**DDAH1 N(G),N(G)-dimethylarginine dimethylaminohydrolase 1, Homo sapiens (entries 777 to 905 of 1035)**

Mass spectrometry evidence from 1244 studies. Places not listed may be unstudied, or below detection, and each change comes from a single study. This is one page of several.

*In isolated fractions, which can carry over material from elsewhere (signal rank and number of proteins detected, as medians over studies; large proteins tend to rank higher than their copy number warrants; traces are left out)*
bronchial epithelial cells, mucus  rank 870 of 4000 (1 study)
amniotic fluid, extracellular vesicles  rank 910 of 4100 (2 studies, 530 to 1300)
HBEC34-KT cells, culture medium  rank 1000 of 5000 (1 study)
Expi293F cells, extracellular vesicles  rank 790 of 2900 (1 study)
fibroblasts, cytosol  rank 1200 of 6100 (1 study)
Huh7 cells, cytoplasm  rank 1100 of 5700 (1 study)
fibroblasts, cytosol (Homo sapiens with Murine respirovirus)  rank 1200 of 5900 (1 study)
IMR-90 cells, soluble fraction  rank 1400 of 7100 (1 study)
HEK293 cells, mitochondria  rank 1100 of 4400 (2 studies, 500 to 1800)
glioblastoma cells, mitochondria-associated membranes  rank 1700 of 7500 (1 study)

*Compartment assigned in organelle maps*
cytosol  U2OS cells, HFFF2 cells, HEK293 cells, SGBS adipocytes, SGBS preadipocytes, iPSC-CMs, A549 cells
cytoplasm  MRC-5 cells, fibroblasts, liver

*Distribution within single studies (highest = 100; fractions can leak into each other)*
prostate cancer cell lines 100, large intestine cancer cell lines 95, endometrium cancer cell lines 94, stomach cancer cell lines 72, down to haematopoietic and lymphoid cancer cell lines 17
SK-BR-3 cells 100, HCC1937 cells 65, HCC70 cells 59, BT-549 cells 54, down to HCC1569 cells 27
BT-20 cells 100, HCC38 cells 88, HCC1419 cells 81, HCC1143 cells 69, down to MDA-MB-157 cells 37
neural progenitor cells 100, cortical neurons 92, induced pluripotent stem cells 24
hepatocytes 100, liver sinusoidal endothelial cells 15, hepatic stellate cells 7, Kupffer cells 1
HT-29 cells 100, RKO cells 50, induced pluripotent stem cells 35
Kasumi-1 cells 100, KG-1 cells 51, OCI-AML5 cells 47, SKM-1 cells 36, down to MOLM-13 cells 3
RPMI-7951 cells 100, A375 cells 96, SK-MEL-1 cells 93, SH-4 cells 52, down to SK-MEL-3 cells 32
COR-L24 cells 100, KYSE-270 cells 49, TT cells 43, SU.86.86 cells 36
foreskin fibroblasts 100, embryonic stem cells 78, 2102Ep cells 33
spinal cord 100, medial ganglionic eminence 91, cerebellar white matter 84, lateral ganglionic eminence 77, down to cerebral cortex 21
NUGC cells 100, MKN cells 83, HFE cells 40
HUVEC 100, iPSC-derived endothelial cells 79, induced pluripotent stem cells 30
fractions of trophectoderm stem cells: extracellular vesicles 100, whole 24
HEK293T cells 100, SK-N-AS cells 90, CAL-33 cells 72, Jurkat cells 6
white adipose tissue 100, stromal vascular fraction 86, adipocytes 34
RPE1 cells 100, U2OS cells 69, HEK293T cells 39, HCT116 cells 32
SNU-387 cells 100, HuH-1 cells 68, PLC/PRF/5 cells 64, HepG2 cells 49, down to HLE cells 11
BLM cells 100, A431 cells 96, SK-MEL-2 cells 41, LPS141 cells 40, down to MCF7 cells 17
PANC-1 cells 100, SW1990 cells 66, AsPC-1 cells 53, Panc 10.05 cells 53, down to MIA PaCa-2 cells 18
HEK293 cells 100, HepG2 cells 44, RKO cells 26, LNCaP cells 24, down to MCF7 cells 2
SNU-387 cells 100, HuH-1 cells 69, PLC/PRF/5 cells 65, HepG2 cells 49, down to HLE cells 11
NCI-H1437 cells culture medium 100, NCI-H23 cells culture medium 51, NCI-H1975 cells culture medium 19
SH-SY5Y cells 100, NLF cells 76, NBL-S cells 44
GIN31 cells 100, astrocytes 80, GIN8 cells 30
GIN31 cells membranes 100, astrocytes membranes 63, GIN8 cells membranes 33, GIN28 cells membranes 29
PANC-1 cells 100, PANC-1 and stellate cell co-culture 87, pancreatic stellate cells 12
PANC-1 cells 100, PANC-1 and stellate cell co-culture 80, pancreatic stellate cells 45
KURAMOCHI cells 100, ES-2 cells 73, CaOV3 cells 59, IGROV1 cells 48, down to A2780 cells 11
fractions of neural stem cells: cytosol 100, whole 82, nucleus 28
MDA-MB-231 cells 100, BT-549 cells 45, MCF10A cells 10
terminal ileum 100, proximal colon 55, distal colon 36
fractions of MDA-MB-231 cells: large extracellular vesicles 100, motile vesicles 43, blebbisomes 33, small extracellular vesicles 31

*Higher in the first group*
22Rv1 prostate cancer cells vs benign RWPE-1 cells, both in MEM, in human 22Rv1 prostate cancer cells vs human RWPE-1 benign prostate epithelial cells: 6.7x (n=3)
PRDX6 knockdown vs control siRNA, both with 4 Gy ionizing radiation, in human A549 lung carcinoma cells: 1.6x (n=3)
doxycycline-induced EWSR1-FLI1 knockdown vs untreated, in human A673 Ewing sarcoma cells with doxycycline-inducible EWSR1-FLI1 shRNA: 2.3x (n=3)
SARS-CoV-2 infection vs mock, in primary human brain astrocytes cultured from healthy cortical tissue: 1.3x (n=3)
HIV-1 and SARS-CoV-2 co-infection vs mock, in primary human brain astrocytes cultured from healthy cortical tissue: 1.4x (n=3)
SARS-CoV-2 infection vs mock, both vehicle-treated, in primary normal human bronchial epithelial cells (NHBE) grown in culture: 1.6x (n=6)
BT-549 triple-negative breast cancer cells vs non-tumorigenic MCF-10A cells, in human BT-549 breast cancer cells vs human MCF-10A breast epithelial cells: 4.8x (n=9)
SARS-CoV-2 infection (24 h) vs mock, in human Calu-3 cells: 1.8x (n=3)
day 70 vs day 0 of differentiation, in human cerebral organoids derived from stem cells: 1.7x (n=4)
day 120 vs day 0 of differentiation, in human cerebral organoids derived from stem cells: 2.5x (n=4)
subarachnoid hemorrhage vs control, in cerebrospinal fluid from human patients: 1.6x (n=4)
doxycycline-induced EWSR1-FLI1 knockdown vs untreated, in human CHLA-10 Ewing sarcoma cells with doxycycline-inducible EWSR1-FLI1 shRNA: 1.7x (n=3)
cortical organoids (IDMA medium) vs undifferentiated iPSCs, in 10-week cortical organoids differentiated from human induced pluripotent stem cells vs human induced pluripotent stem cells (UCLiOO017-A-1 line): 13x (n=3)
cortical organoids (BrainPhys medium) vs undifferentiated iPSCs, in 10-week cortical organoids differentiated from human induced pluripotent stem cells vs human induced pluripotent stem cells (UCLiOO017-A-1 line): 7.2x (n=3)
30 days of differentiation vs undifferentiated stem cells, in human neocortex-derived neuroepithelial stem cell cultures: 2.3x (n=3)
60 days of differentiation vs undifferentiated stem cells, in human neocortex-derived neuroepithelial stem cell cultures: 2.1x (n=3)
90 days of differentiation vs undifferentiated stem cells, in human neocortex-derived neuroepithelial stem cell cultures: 1.9x (n=3)
120 days of differentiation vs undifferentiated stem cells, in human neocortex-derived neuroepithelial stem cell cultures: 2.4x (n=2)
embryoid body differentiation vs undifferentiated stem cells, in embryoid bodies differentiated from human H9 embryonic stem cells vs human H9 embryonic stem cells: 1.5x (n=3)
Barrett's esophagus vs normal esophagus, in esophageal biopsies from humans: 7.4x (n=5)
doxycycline-induced EWSR1-FLI1 knockdown vs untreated, in human EW-1 Ewing sarcoma cells with doxycycline-inducible EWSR1-FLI1 shRNA: 2.1x (n=3)
doxycycline-induced EWSR1-FLI1 knockdown vs untreated, in human EW-7 Ewing sarcoma cells with doxycycline-inducible EWSR1-FLI1 shRNA: 2.1x (n=3)
USP18 knockout vs wild type, both treated with IFN, in human HAP1 cells: 1.7x (n=3)
miR-497-5p mimic vs negative control mimic, in human HCT116 colorectal cancer cells: 1.6x (n=3)
COX6B1 knockout vs wild type, in human HEK293 cells: 1.5x (n=3)
TSPAN2 overexpression vs CD63 overexpression, in extracellular vesicles from human HEK-293T cells: 2x (n=3)
TIMMDC1 knockout vs wild type, in human HEK293T cells: 1.6x (n=3)
10 µM tebufenpyrad vs DMSO solvent control, 24 h, in culture medium of differentiated human HepaRG cells: 3.3x (n=3)
day 12 of HC3X differentiation vs day 0 undifferentiated, in human induced pluripotent stem cells undergoing hepatogenic differentiation: 2.4x (n=4)
day 20 of HC3X differentiation vs day 0 undifferentiated, in human induced pluripotent stem cells undergoing hepatogenic differentiation: 5x (n=4)
HNF4A DNA-binding domain deletion vs wild type, at day 9, in hepatic progenitor cells (day 9 of differentiation) derived from human embryonic stem cells: 2.6x (n=4)
HNF4A DNA-binding domain deletion vs wild type, at day 16, in immature hepatocytes (day 16 of differentiation) derived from human embryonic stem cells: 2.5x (n=4)
ionizing radiation-induced senescence vs proliferating cells, in human hTERT RPE-1 retinal pigment epithelial cells: 1.6x (n=4)
PHLDA1 silencing vs control shRNA, in human IMR-32 neuroblastoma cells stably transduced with shRNA lentivirus: 1.9x (n=5)
Ngn2-induced neurons (18 days) vs hiPSCs, in human hiPSC-derived Ngn2-induced neurons vs human hiPSCs: 29x (n=2)
day 8 vs day 0 of neuronal differentiation, in H9 human embryonic stem cells differentiating into induced neurons by NGN2 induction: 1.4x (n=2)
day 10 vs day 0 of neuronal differentiation, in H9 human embryonic stem cells differentiating into induced neurons by NGN2 induction: 1.9x (n=2)
day 12 vs day 0 of neuronal differentiation, in H9 human embryonic stem cells differentiating into induced neurons by NGN2 induction: 2.5x (n=2)
9 days of differentiation vs undifferentiated iPSCs, in human iPSC-derived NGN2-induced glial-free excitatory neurons (igNeurons) differentiated from iPSCs: 8.8x (n=3)
day 15 vs day 9 of differentiation, in human iPSC-derived NGN2-induced glial-free excitatory neurons (igNeurons) differentiated from iPSCs: 1.7x (n=3)
day 40 neurons vs undifferentiated iPSCs, in human iPSC-derived NGN2-induced glial-free excitatory neurons (igNeurons) differentiated from iPSCs: 22x (n=3)
day 7 of neuronal induction vs undifferentiated iPSCs, in human iPSC-derived cells carrying doxycycline-inducible NGN2, cultured feeder-free: 2.4x (n=3)
day 14 of neuronal induction vs undifferentiated iPSCs, in human iPSC-derived cells carrying doxycycline-inducible NGN2, cultured feeder-free: 8.8x (n=3)
iPSC-derived endothelial cells (day 21) vs undifferentiated iPSCs, in human iPSC-derived endothelial cells vs human induced pluripotent stem cells: 2.6x (n=3)
day 10 of neuronal differentiation vs undifferentiated iPSCs, in human KOLF2.1J iPSCs differentiated into neurons in culture: 5.1x (n=5)
day 14 of neuronal differentiation vs undifferentiated iPSCs, in human KOLF2.1J iPSCs differentiated into neurons in culture: 8.6x (n=5)
day 21 of neuronal differentiation vs undifferentiated iPSCs, in human KOLF2.1J iPSCs differentiated into neurons in culture: 12x (n=5)
day 28 of neuronal differentiation vs undifferentiated iPSCs, in human KOLF2.1J iPSCs differentiated into neurons in culture: 15x (n=5)
apical-out suspension culture vs Matrigel culture, both in differentiation medium for 6 days, in human jejunal enteroids derived from adult stem cells: 1.6x (n=4)
chronic BRAF-inhibitor resistant vs parental, both DMSO-treated, in human K029A melanoma cells: 3.6x (n=3)
imatinib-resistant ImR vs parental K562, both drug-free, in human K562 chronic myeloid leukemia cells and their imatinib-resistant derivative ImR: 2.4x (n=4)
day 34 vs day 22 of differentiation, in kidney organoids differentiated from human induced pluripotent stem cells: 2.1x (n=3)
LNCaP prostate cancer cells vs benign RWPE-1 cells, both in MEM, in human LNCaP prostate cancer cells vs human RWPE-1 benign prostate epithelial cells: 4.4x (n=3)
day 15 of differentiation vs day 0, wild type, in human LUHMES cells differentiated towards neurons in culture: 3.2x (n=3)
lung adenocarcinoma vs squamous cell carcinoma, in formalin-fixed paraffin-embedded non-small cell lung cancer tissue: 2.5x (n=14)
palbociclib (7 days) vs DMSO, serum-free medium for the last 24 h, in human MDA-MB-231 breast cancer cells: 1.4x (n=3)
palbociclib (7 days) vs DMSO, in serum-free culture medium of human MDA-MB-231 breast cancer cells: 1.4x (n=3)
MDA-MB-231 triple-negative breast cancer cells vs non-tumorigenic MCF-10A cells, in human MDA-MB-231 breast cancer cells vs human MCF-10A breast epithelial cells: 10x (n=9)
doxycycline-induced EWSR1-FLI1 knockdown vs untreated, in human MHH-ES-1 Ewing sarcoma cells with doxycycline-inducible EWSR1-FLI1 shRNA: 3.3x (n=3)
TGFb1 (20 ng/ml, 5 h) vs untreated, both with SETDB1 knockdown, in conditioned medium of immortalized Duchenne muscular dystrophy human myotubes: 1.7x (n=3)
neural progenitor cells vs pluripotent stem cells, in neural progenitor cells differentiated from human induced pluripotent stem cells vs human induced pluripotent stem cells: 4.2x (n=6)
3D neurosphere culture vs 2D monolayer culture, in iPSC-derived neural stem cells from human donors: 1.5x (n=5)
RMC-7977 (168 h) vs DMSO, in human PANC-1 pancreatic cancer cells: 1.7x (n=3)
day 59 duct-like organoids vs day 13 pancreatic progenitors, in pancreatic cells differentiated in vitro from human embryonic stem cell line HUES8: 1.7x (n=3)
5 uM brequinar (7 days) vs DMSO, in human PaTu-8902 pancreatic cancer cells: 1.5x (n=3)
PC3 prostate cancer cells vs benign RWPE-1 cells, both in MEM, in human PC3 prostate cancer cells vs human RWPE-1 benign prostate epithelial cells: 2.7x (n=3)
doxycycline-induced EWSR1-FLI1 knockdown vs untreated, in human POE Ewing sarcoma cells with doxycycline-inducible EWSR1-FLI1 shRNA: 1.9x (n=3)
doxycycline-induced EWSR1-FLI1 knockdown vs untreated, in human RD-ES Ewing sarcoma cells with doxycycline-inducible EWSR1-FLI1 shRNA: 2x (n=3)
day 3 vs day 0 of neuronal induction, 2D culture, in human ReNcell neural stem cells differentiated into neurons: 2.1x (n=2)
day 8 vs day 0 of neuronal induction, 2D culture, in human ReNcell neural stem cells differentiated into neurons: 4.2x (n=2)
day 18 vs day 0 of neuronal induction, 2D culture, in human ReNcell neural stem cells differentiated into neurons: 5.4x (n=2)
day 3 vs day 0 of neuronal induction, 3D culture, in human ReNcell neural stem cells differentiated into neurons: 2x (n=2); this study has 2 more such comparisons
doxycycline-induced EWSR1-FLI1 knockdown vs untreated, in human RH-1 Ewing sarcoma cells with doxycycline-inducible EWSR1-FLI1 shRNA: 1.6x (n=3)
HFrEF without right ventricular dysfunction vs non-failing donor hearts, in right ventricular myocardium of human hearts: 1.6x (n=10)
HFrEF with right ventricular dysfunction vs non-failing donor hearts, in right ventricular myocardium of human hearts: 2.3x (n=10)
enlarged cells vs contact-inhibited cells, both in palbociclib for 6 days, in human RPE1 cells arrested in G1 with palbociclib: 1.5x (n=3)
10 µM TBBPS vs DMSO (8 days), in in vitro differentiated human SGBS adipocytes: 1.7x (n=4)
retinoic acid (7 days) vs vehicle, in human SH-SY5Y neuroblastoma cells: 1.5x (n=3)
differentiated vs undifferentiated, wild type, in human SH-SY5Y neuroblastoma cells: 3.2x (n=3)
heterozygous USP7 knockout vs wild type, undifferentiated, in human SH-SY5Y neuroblastoma cells: 1.9x (n=3)
FT671 vs DMSO, undifferentiated, in human SH-SY5Y neuroblastoma cells: 2.4x (n=3)
retinoic acid then retinoic acid plus TPA in 3% FBS for 6 days vs undifferentiated, in human SH-SY5Y neuroblastoma cells: 1.5x (n=3)
abrocitinib 4 weeks vs before treatment, lesional skin, in skin tape strips from adults with moderate-to-severe atopic dermatitis, abrocitinib arm: 2.1x (n=11)
leiomyosarcoma vs undifferentiated pleomorphic sarcoma, in formalin-fixed paraffin-embedded soft tissue sarcoma tumours from patients: 1.8x (n=10)